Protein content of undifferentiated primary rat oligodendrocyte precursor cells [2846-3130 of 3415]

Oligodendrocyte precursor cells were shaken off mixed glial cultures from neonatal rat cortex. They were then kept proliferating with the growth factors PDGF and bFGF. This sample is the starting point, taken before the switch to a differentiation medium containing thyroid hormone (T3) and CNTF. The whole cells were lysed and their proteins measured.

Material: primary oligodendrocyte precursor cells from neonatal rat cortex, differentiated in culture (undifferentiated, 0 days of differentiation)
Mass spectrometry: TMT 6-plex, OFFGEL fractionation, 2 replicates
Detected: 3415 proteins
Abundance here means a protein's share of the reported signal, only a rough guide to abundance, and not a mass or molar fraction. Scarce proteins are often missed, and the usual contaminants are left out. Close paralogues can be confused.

{"gene": "Prcp", "amount (ppm)": 13, "seen in": "2/2"}
{"gene": "Clcn7", "amount (ppm)": 13, "seen in": "1/2"}
{"gene": "Elp5", "amount (ppm)": 13, "seen in": "2/2"}
{"gene": "Abhd13", "amount (ppm)": 13, "seen in": "1/2"}
{"gene": "Gtf3c2", "amount (ppm)": 13, "seen in": "1/2"}
{"gene": "Polr2i", "amount (ppm)": 13, "seen in": "1/2"}
{"gene": "Exoc3", "amount (ppm)": 13, "seen in": "1/2"}
{"gene": "Itga6", "amount (ppm)": 13, "seen in": "2/2"}
{"gene": "Mrpl1", "amount (ppm)": 12, "seen in": "1/2"}
{"gene": "Babam2", "amount (ppm)": 12, "seen in": "1/2"}
{"gene": "B3galt6", "amount (ppm)": 12, "seen in": "1/2"}
{"gene": "Ncaph", "amount (ppm)": 12, "seen in": "1/2"}
{"gene": "Hypk", "amount (ppm)": 12, "seen in": "1/2"}
{"gene": "Arg2", "amount (ppm)": 12, "seen in": "1/2"}
{"gene": "Acsl4", "amount (ppm)": 12, "seen in": "2/2"}
{"gene": "Tsen34", "amount (ppm)": 12, "seen in": "1/2"}
{"gene": "Cbl", "amount (ppm)": 12, "seen in": "1/2"}
{"gene": "Rwdd1", "amount (ppm)": 12, "seen in": "2/2"}
{"gene": "Rftn2", "amount (ppm)": 12, "seen in": "2/2"}
{"gene": "Acaa2", "amount (ppm)": 12, "seen in": "2/2"}
{"gene": "Nup98", "amount (ppm)": 12, "seen in": "1/2"}
{"gene": "Uqcrq", "amount (ppm)": 12, "seen in": "1/2"}
{"gene": "Eefsec", "amount (ppm)": 12, "seen in": "2/2"}
{"gene": "Vamp3", "amount (ppm)": 12, "seen in": "2/2"}
{"gene": "Xrcc5", "amount (ppm)": 12, "seen in": "2/2"}
{"gene": "Nfu1", "amount (ppm)": 12, "seen in": "1/2"}
{"gene": "Agpat6", "amount (ppm)": 12, "seen in": "1/2"}
{"gene": "Nt5c3a", "amount (ppm)": 12, "seen in": "2/2"}
{"gene": "Stambp", "amount (ppm)": 12, "seen in": "2/2"}
{"gene": "Wbp11", "amount (ppm)": 12, "seen in": "2/2"}
{"gene": "Pum3", "amount (ppm)": 12, "seen in": "1/2"}
{"gene": "Mob1a", "amount (ppm)": 12, "seen in": "2/2"}
{"gene": "Akap9", "amount (ppm)": 12, "seen in": "2/2"}
{"gene": "Trappc9", "amount (ppm)": 12, "seen in": "1/2"}
{"gene": "Nup37", "amount (ppm)": 12, "seen in": "2/2"}
{"gene": "Mrpl22", "amount (ppm)": 11, "seen in": "1/2"}
{"gene": "Sptlc1", "amount (ppm)": 11, "seen in": "2/2"}
{"gene": "Nherf2", "amount (ppm)": 11, "seen in": "1/2"}
{"gene": "Sphk2", "amount (ppm)": 11, "seen in": "2/2"}
{"gene": "Skiv2l", "amount (ppm)": 11, "seen in": "2/2"}
{"gene": "Rrm1", "amount (ppm)": 11, "seen in": "2/2"}
{"gene": "Psme4", "amount (ppm)": 11, "seen in": "1/2"}
{"gene": "Wdr48", "amount (ppm)": 11, "seen in": "1/2"}
{"gene": "Ubqln4", "amount (ppm)": 11, "seen in": "1/2"}
{"gene": "LOC100361505", "amount (ppm)": 11, "seen in": "1/2"}
{"gene": "Peak1", "amount (ppm)": 11, "seen in": "2/2"}
{"gene": "Kyat1", "amount (ppm)": 11, "seen in": "2/2"}
{"gene": "Cers1", "amount (ppm)": 11, "seen in": "1/2"}
{"gene": "Ppm1l", "amount (ppm)": 11, "seen in": "2/2"}
{"gene": "Chn2", "amount (ppm)": 11, "seen in": "2/2"}
{"gene": "Zc3h7b", "amount (ppm)": 11, "seen in": "1/2"}
{"gene": "Son", "amount (ppm)": 11, "seen in": "1/2"}
{"gene": "Ipo11", "amount (ppm)": 11, "seen in": "2/2"}
{"gene": "Rabggtb", "amount (ppm)": 10, "seen in": "2/2"}
{"gene": "Plxnb1", "amount (ppm)": 10, "seen in": "1/2"}
{"gene": "Kank1", "amount (ppm)": 10, "seen in": "2/2"}
{"gene": "Abcf3", "amount (ppm)": 10, "seen in": "2/2"}
{"gene": "Mrpl12", "amount (ppm)": 10, "seen in": "2/2"}
{"gene": "Phlpp1", "amount (ppm)": 10, "seen in": "1/2"}
{"gene": "Trim33", "amount (ppm)": 10, "seen in": "1/2"}
{"gene": "Lrrc57", "amount (ppm)": 10, "seen in": "2/2"}
{"gene": "Pecr", "amount (ppm)": 10, "seen in": "2/2"}
{"gene": "Gmppa", "amount (ppm)": 10, "seen in": "1/2"}
{"gene": "Zfp638", "amount (ppm)": 10, "seen in": "2/2"}
{"gene": "Wipf1", "amount (ppm)": 10, "seen in": "1/2"}
{"gene": "Chdh", "amount (ppm)": 10, "seen in": "1/2"}
{"gene": "Ankrd46", "amount (ppm)": 10, "seen in": "1/2"}
{"gene": "Tmcc2", "amount (ppm)": 10, "seen in": "2/2"}
{"gene": "Ufm1", "amount (ppm)": 10, "seen in": "2/2"}
{"gene": "Kazn", "amount (ppm)": 10, "seen in": "2/2"}
{"gene": "Ece1", "amount (ppm)": 10, "seen in": "2/2"}
{"gene": "Kif11", "amount (ppm)": 10, "seen in": "1/2"}
{"gene": "Tp53bp2", "amount (ppm)": 10, "seen in": "1/2"}
{"gene": "Gamt", "amount (ppm)": 10, "seen in": "2/2"}
{"gene": "Nras", "amount (ppm)": 10, "seen in": "1/2"}
{"gene": "Map4k5", "amount (ppm)": 9.9, "seen in": "2/2"}
{"gene": "Ascc3", "amount (ppm)": 9.9, "seen in": "1/2"}
{"gene": "Ndufb7", "amount (ppm)": 9.8, "seen in": "1/2"}
{"gene": "Dnmt3a", "amount (ppm)": 9.8, "seen in": "1/2"}
{"gene": "Enpp4", "amount (ppm)": 9.8, "seen in": "1/2"}
{"gene": "Exosc9", "amount (ppm)": 9.8, "seen in": "2/2"}
{"gene": "Epb41l1", "amount (ppm)": 9.8, "seen in": "1/2"}
{"gene": "Sepsecs", "amount (ppm)": 9.8, "seen in": "1/2"}
{"gene": "Nek7", "amount (ppm)": 9.8, "seen in": "1/2"}
{"gene": "Dcaf13", "amount (ppm)": 9.7, "seen in": "2/2"}
{"gene": "Cryz", "amount (ppm)": 9.7, "seen in": "2/2"}
{"gene": "Rps6ka1", "amount (ppm)": 9.7, "seen in": "1/2"}
{"gene": "Ap3m1", "amount (ppm)": 9.7, "seen in": "2/2"}
{"gene": "Gdap1l1", "amount (ppm)": 9.6, "seen in": "1/2"}
{"gene": "Aspscr1", "amount (ppm)": 9.6, "seen in": "1/2"}
{"gene": "Tcp11l1", "amount (ppm)": 9.6, "seen in": "2/2"}
{"gene": "Ggh", "amount (ppm)": 9.6, "seen in": "1/2"}
{"gene": "Mrpl16", "amount (ppm)": 9.6, "seen in": "1/2"}
{"gene": "Pigk", "amount (ppm)": 9.5, "seen in": "1/2"}
{"gene": "Lrrc8a", "amount (ppm)": 9.5, "seen in": "2/2"}
{"gene": "Trim32", "amount (ppm)": 9.5, "seen in": "1/2"}
{"gene": "Exoc4", "amount (ppm)": 9.4, "seen in": "2/2"}
{"gene": "Stub1", "amount (ppm)": 9.4, "seen in": "2/2"}
{"gene": "Atp7a", "amount (ppm)": 9.3, "seen in": "2/2"}
{"gene": "Stag1", "amount (ppm)": 9.3, "seen in": "1/2"}
{"gene": "Rtf1", "amount (ppm)": 9.3, "seen in": "1/2"}
{"gene": "Q71DI1", "amount (ppm)": 9.2, "seen in": "1/2"}
{"gene": "Apip", "amount (ppm)": 9.2, "seen in": "1/2"}
{"gene": "Lipe", "amount (ppm)": 9.1, "seen in": "2/2"}
{"gene": "Mrpl37", "amount (ppm)": 9.1, "seen in": "2/2"}
{"gene": "Tcf25", "amount (ppm)": 9.1, "seen in": "1/2"}
{"gene": "Dars2", "amount (ppm)": 9.1, "seen in": "1/2"}
{"gene": "Plscr3", "amount (ppm)": 9, "seen in": "1/2"}
{"gene": "Dohh", "amount (ppm)": 9, "seen in": "1/2"}
{"gene": "LOC100912599", "amount (ppm)": 9, "seen in": "2/2"}
{"gene": "Mrps9", "amount (ppm)": 9, "seen in": "1/2"}
{"gene": "Slk", "amount (ppm)": 8.8, "seen in": "2/2"}
{"gene": "Mgll", "amount (ppm)": 8.7, "seen in": "2/2"}
{"gene": "Ahi1", "amount (ppm)": 8.7, "seen in": "1/2"}
{"gene": "Chd2", "amount (ppm)": 8.6, "seen in": "1/2"}
{"gene": "Aldh1a3", "amount (ppm)": 8.6, "seen in": "1/2"}
{"gene": "Cyp20a1", "amount (ppm)": 8.6, "seen in": "1/2"}
{"gene": "Pvalb", "amount (ppm)": 8.6, "seen in": "1/2"}
{"gene": "Fam136a", "amount (ppm)": 8.5, "seen in": "1/2"}
{"gene": "Acot8", "amount (ppm)": 8.5, "seen in": "1/2"}
{"gene": "Arhgap42", "amount (ppm)": 8.5, "seen in": "2/2"}
{"gene": "Jagn1", "amount (ppm)": 8.5, "seen in": "2/2"}
{"gene": "Slc25a17", "amount (ppm)": 8.5, "seen in": "2/2"}
{"gene": "Hs3st1", "amount (ppm)": 8.4, "seen in": "1/2"}
{"gene": "Tppp3", "amount (ppm)": 8.4, "seen in": "2/2"}
{"gene": "Itpk1", "amount (ppm)": 8.3, "seen in": "1/2"}
{"gene": "Mettl3", "amount (ppm)": 8.2, "seen in": "1/2"}
{"gene": "Glrx5", "amount (ppm)": 8.2, "seen in": "1/2"}
{"gene": "Jmy", "amount (ppm)": 8.2, "seen in": "1/2"}
{"gene": "Noc2l", "amount (ppm)": 8.2, "seen in": "2/2"}
{"gene": "RGD1311345", "amount (ppm)": 8.1, "seen in": "1/2"}
{"gene": "F1LTQ2", "amount (ppm)": 8.1, "seen in": "1/2"}
{"gene": "Aqr", "amount (ppm)": 8.1, "seen in": "1/2"}
{"gene": "Snta1", "amount (ppm)": 8, "seen in": "1/2"}
{"gene": "Gadd45gip1", "amount (ppm)": 8, "seen in": "2/2"}
{"gene": "Tspan6", "amount (ppm)": 8, "seen in": "2/2"}
{"gene": "Tanc1", "amount (ppm)": 7.9, "seen in": "1/2"}
{"gene": "Xpo7", "amount (ppm)": 7.9, "seen in": "1/2"}
{"gene": "Rbm22", "amount (ppm)": 7.9, "seen in": "2/2"}
{"gene": "Soga1", "amount (ppm)": 7.9, "seen in": "1/2"}
{"gene": "Nt5c3b", "amount (ppm)": 7.9, "seen in": "1/2"}
{"gene": "Pmm1", "amount (ppm)": 7.9, "seen in": "1/2"}
{"gene": "Zfp512", "amount (ppm)": 7.8, "seen in": "2/2"}
{"gene": "Larp1", "amount (ppm)": 7.8, "seen in": "1/2"}
{"gene": "Traf4", "amount (ppm)": 7.8, "seen in": "1/2"}
{"gene": "Peg3", "amount (ppm)": 7.8, "seen in": "1/2"}
{"gene": "Rab27b", "amount (ppm)": 7.7, "seen in": "1/2"}
{"gene": "Eml3", "amount (ppm)": 7.7, "seen in": "1/2"}
{"gene": "Cops7b", "amount (ppm)": 7.7, "seen in": "2/2"}
{"gene": "Dmxl1", "amount (ppm)": 7.7, "seen in": "1/2"}
{"gene": "Pikfyve", "amount (ppm)": 7.7, "seen in": "2/2"}
{"gene": "Rbsn", "amount (ppm)": 7.7, "seen in": "1/2"}
{"gene": "Lgals8", "amount (ppm)": 7.7, "seen in": "1/2"}
{"gene": "Cdk17", "amount (ppm)": 7.7, "seen in": "1/2"}
{"gene": "Ssfa2", "amount (ppm)": 7.7, "seen in": "1/2"}
{"gene": "Eif2s3y", "amount (ppm)": 7.6, "seen in": "2/2"}
{"gene": "Pggt1b", "amount (ppm)": 7.6, "seen in": "1/2"}
{"gene": "Naa20", "amount (ppm)": 7.6, "seen in": "2/2"}
{"gene": "Mapk10", "amount (ppm)": 7.5, "seen in": "2/2"}
{"gene": "Pdcl3", "amount (ppm)": 7.4, "seen in": "1/2"}
{"gene": "Fbxo2", "amount (ppm)": 7.4, "seen in": "2/2"}
{"gene": "Raf1", "amount (ppm)": 7.4, "seen in": "2/2"}
{"gene": "Tex10", "amount (ppm)": 7.4, "seen in": "1/2"}
{"gene": "Pxn", "amount (ppm)": 7.3, "seen in": "2/2"}
{"gene": "Coq6", "amount (ppm)": 7.3, "seen in": "2/2"}
{"gene": "Nolc1", "amount (ppm)": 7.3, "seen in": "2/2"}
{"gene": "Commd9", "amount (ppm)": 7.3, "seen in": "2/2"}
{"gene": "Pofut1", "amount (ppm)": 7.2, "seen in": "2/2"}
{"gene": "Pcdh17", "amount (ppm)": 7.2, "seen in": "2/2"}
{"gene": "Cdk4", "amount (ppm)": 7.2, "seen in": "2/2"}
{"gene": "Prkag1", "amount (ppm)": 7.2, "seen in": "2/2"}
{"gene": "Fbxo3", "amount (ppm)": 7.2, "seen in": "1/2"}
{"gene": "S100b", "amount (ppm)": 7.1, "seen in": "1/2"}
{"gene": "Rpap3", "amount (ppm)": 7.1, "seen in": "1/2"}
{"gene": "Lgalsl", "amount (ppm)": 7.1, "seen in": "2/2"}
{"gene": "Ptar1", "amount (ppm)": 7.1, "seen in": "1/2"}
{"gene": "Wwc2", "amount (ppm)": 7.1, "seen in": "1/2"}
{"gene": "Vps37b", "amount (ppm)": 7.1, "seen in": "1/2"}
{"gene": "LOC100363110", "amount (ppm)": 7.1, "seen in": "1/2"}
{"gene": "Gosr2", "amount (ppm)": 7, "seen in": "2/2"}
{"gene": "Slc31a1", "amount (ppm)": 7, "seen in": "2/2"}
{"gene": "Dynlt1", "amount (ppm)": 7, "seen in": "1/2"}
{"gene": "Ash2l", "amount (ppm)": 6.9, "seen in": "1/2"}
{"gene": "Gemin5", "amount (ppm)": 6.9, "seen in": "1/2"}
{"gene": "Gna12", "amount (ppm)": 6.9, "seen in": "1/2"}
{"gene": "Rnd2", "amount (ppm)": 6.9, "seen in": "2/2"}
{"gene": "Get4", "amount (ppm)": 6.9, "seen in": "1/2"}
{"gene": "Btrc", "amount (ppm)": 6.9, "seen in": "1/2"}
{"gene": "Bpgm", "amount (ppm)": 6.8, "seen in": "1/2"}
{"gene": "Tfeb", "amount (ppm)": 6.8, "seen in": "2/2"}
{"gene": "Ogfr", "amount (ppm)": 6.8, "seen in": "2/2"}
{"gene": "Snx25", "amount (ppm)": 6.7, "seen in": "1/2"}
{"gene": "Cog5", "amount (ppm)": 6.7, "seen in": "1/2"}
{"gene": "Bcl2l13", "amount (ppm)": 6.7, "seen in": "2/2"}
{"gene": "Tlk2", "amount (ppm)": 6.7, "seen in": "2/2"}
{"gene": "Pllp", "amount (ppm)": 6.7, "seen in": "1/2"}
{"gene": "Tmf1", "amount (ppm)": 6.7, "seen in": "1/2"}
{"gene": "Mecr", "amount (ppm)": 6.7, "seen in": "2/2"}
{"gene": "Wdr7", "amount (ppm)": 6.7, "seen in": "1/2"}
{"gene": "Prp4k", "amount (ppm)": 6.7, "seen in": "1/2"}
{"gene": "Asun", "amount (ppm)": 6.7, "seen in": "1/2"}
{"gene": "LOC683884", "amount (ppm)": 6.6, "seen in": "2/2"}
{"gene": "Cystm1", "amount (ppm)": 6.6, "seen in": "1/2"}
{"gene": "Farp1", "amount (ppm)": 6.6, "seen in": "2/2"}
{"gene": "Usp10", "amount (ppm)": 6.6, "seen in": "1/2"}
{"gene": "Elp4", "amount (ppm)": 6.5, "seen in": "1/2"}
{"gene": "Mettl1", "amount (ppm)": 6.5, "seen in": "1/2"}
{"gene": "Stat3", "amount (ppm)": 6.5, "seen in": "2/2"}
{"gene": "Snap23", "amount (ppm)": 6.5, "seen in": "1/2"}
{"gene": "Lpin1", "amount (ppm)": 6.5, "seen in": "1/2"}
{"gene": "Kifc3", "amount (ppm)": 6.4, "seen in": "2/2"}
{"gene": "Egln1", "amount (ppm)": 6.4, "seen in": "2/2"}
{"gene": "Acads", "amount (ppm)": 6.4, "seen in": "2/2"}
{"gene": "Csnk2a2", "amount (ppm)": 6.4, "seen in": "1/2"}
{"gene": "Abhd14b", "amount (ppm)": 6.4, "seen in": "1/2"}
{"gene": "Arglu1", "amount (ppm)": 6.4, "seen in": "1/2"}
{"gene": "Trmt61a", "amount (ppm)": 6.4, "seen in": "1/2"}
{"gene": "Mrpl39", "amount (ppm)": 6.3, "seen in": "1/2"}
{"gene": "Gatad2b", "amount (ppm)": 6.3, "seen in": "1/2"}
{"gene": "Riok3", "amount (ppm)": 6.3, "seen in": "1/2"}
{"gene": "Fa2h", "amount (ppm)": 6.3, "seen in": "1/2"}
{"gene": "Wdr59", "amount (ppm)": 6.3, "seen in": "2/2"}
{"gene": "Smarcc1", "amount (ppm)": 6.3, "seen in": "1/2"}
{"gene": "Sec24b", "amount (ppm)": 6.3, "seen in": "2/2"}
{"gene": "Zfp207", "amount (ppm)": 6.2, "seen in": "2/2"}
{"gene": "Panx1", "amount (ppm)": 6.2, "seen in": "2/2"}
{"gene": "Mdn1", "amount (ppm)": 6.2, "seen in": "1/2"}
{"gene": "Pip4k2b", "amount (ppm)": 6.2, "seen in": "1/2"}
{"gene": "Uhrf1bp1", "amount (ppm)": 6.2, "seen in": "2/2"}
{"gene": "Bsdc1", "amount (ppm)": 6.1, "seen in": "1/2"}
{"gene": "Cpeb2", "amount (ppm)": 6.1, "seen in": "2/2"}
{"gene": "Ythdc2", "amount (ppm)": 6.1, "seen in": "1/2"}
{"gene": "Mmab", "amount (ppm)": 6.1, "seen in": "1/2"}
{"gene": "Acsl6", "amount (ppm)": 6.1, "seen in": "1/2"}
{"gene": "Qsox2", "amount (ppm)": 6.1, "seen in": "2/2"}
{"gene": "Snx9", "amount (ppm)": 6, "seen in": "2/2"}
{"gene": "Tp53bp1", "amount (ppm)": 6, "seen in": "1/2"}
{"gene": "Zbtb8os", "amount (ppm)": 6, "seen in": "1/2"}
{"gene": "Zc3h14", "amount (ppm)": 6, "seen in": "1/2"}
{"gene": "Gbe1", "amount (ppm)": 6, "seen in": "2/2"}
{"gene": "Scamp3", "amount (ppm)": 6, "seen in": "2/2"}
{"gene": "Armc10", "amount (ppm)": 6, "seen in": "2/2"}
{"gene": "Notch1/Notch2", "amount (ppm)": 6, "seen in": "2/2"}
{"gene": "Ndufa10", "amount (ppm)": 5.9, "seen in": "1/2"}
{"gene": "Ostm1", "amount (ppm)": 5.9, "seen in": "2/2"}
{"gene": "Kif3b", "amount (ppm)": 5.9, "seen in": "2/2"}
{"gene": "Ccny", "amount (ppm)": 5.8, "seen in": "2/2"}
{"gene": "Brd4", "amount (ppm)": 5.8, "seen in": "1/2"}
{"gene": "Galnt7", "amount (ppm)": 5.8, "seen in": "1/2"}
{"gene": "Wdfy3", "amount (ppm)": 5.8, "seen in": "2/2"}
{"gene": "Porcn", "amount (ppm)": 5.7, "seen in": "1/2"}
{"gene": "Commd8", "amount (ppm)": 5.7, "seen in": "2/2"}
{"gene": "Anapc2", "amount (ppm)": 5.7, "seen in": "2/2"}
{"gene": "Atp5mg", "amount (ppm)": 5.7, "seen in": "2/2"}
{"gene": "Uvrag", "amount (ppm)": 5.7, "seen in": "1/2"}
{"gene": "Cyfip2", "amount (ppm)": 5.6, "seen in": "1/2"}
{"gene": "Grhpr", "amount (ppm)": 5.6, "seen in": "1/2"}
{"gene": "March5", "amount (ppm)": 5.6, "seen in": "1/2"}
{"gene": "Arid2", "amount (ppm)": 5.5, "seen in": "1/2"}
{"gene": "Scaper", "amount (ppm)": 5.5, "seen in": "1/2"}
{"gene": "Nol11", "amount (ppm)": 5.5, "seen in": "1/2"}
{"gene": "Ppp1r10", "amount (ppm)": 5.5, "seen in": "2/2"}
{"gene": "Cyb5r1", "amount (ppm)": 5.5, "seen in": "2/2"}
{"gene": "Gale", "amount (ppm)": 5.5, "seen in": "2/2"}
{"gene": "Nfx1", "amount (ppm)": 5.4, "seen in": "1/2"}
{"gene": "Prps2", "amount (ppm)": 5.4, "seen in": "1/2"}
{"gene": "Brcc3", "amount (ppm)": 5.4, "seen in": "2/2"}
{"gene": "Tfip11", "amount (ppm)": 5.4, "seen in": "2/2"}
{"gene": "Vti1a", "amount (ppm)": 5.4, "seen in": "2/2"}
{"gene": "Tmem263", "amount (ppm)": 5.4, "seen in": "2/2"}
{"gene": "Cog3", "amount (ppm)": 5.4, "seen in": "1/2"}
{"gene": "Pitpnb", "amount (ppm)": 5.3, "seen in": "2/2"}
{"gene": "Q642A4", "amount (ppm)": 5.3, "seen in": "2/2"}
{"gene": "Cog8", "amount (ppm)": 5.3, "seen in": "2/2"}
{"gene": "Ehmt2", "amount (ppm)": 5.3, "seen in": "2/2"}
{"gene": "Pdk1", "amount (ppm)": 5.2, "seen in": "1/2"}
{"gene": "Iqgap1", "amount (ppm)": 5.2, "seen in": "2/2"}
{"gene": "Vps35l", "amount (ppm)": 5.2, "seen in": "2/2"}
{"gene": "Sepn1", "amount (ppm)": 5.2, "seen in": "1/2"}
{"gene": "Traf6", "amount (ppm)": 5.2, "seen in": "1/2"}
{"gene": "Pik3r1/Pik3r3", "amount (ppm)": 5.2, "seen in": "1/2"}
{"gene": "Exosc4", "amount (ppm)": 5.1, "seen in": "1/2"}
{"gene": "Sin3a", "amount (ppm)": 5.1, "seen in": "1/2"}
{"gene": "U2af1", "amount (ppm)": 5.1, "seen in": "1/2"}
{"gene": "Csnk1g3/Csnk1g1/Csnk1g2", "amount (ppm)": 5, "seen in": "1/2"}